# EIF1B, Eukaryotic translation initiation factor 1B in Bos taurus [Q32LJ9]

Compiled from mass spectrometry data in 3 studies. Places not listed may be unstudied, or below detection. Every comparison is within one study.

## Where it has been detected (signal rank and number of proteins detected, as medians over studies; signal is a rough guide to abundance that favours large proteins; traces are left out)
  blastocyst: rank 580 of 2300 (1 study)
  embryo: rank 810 of 1700 (1 study)
  kidney: rank 2600 of 5200 (1 study)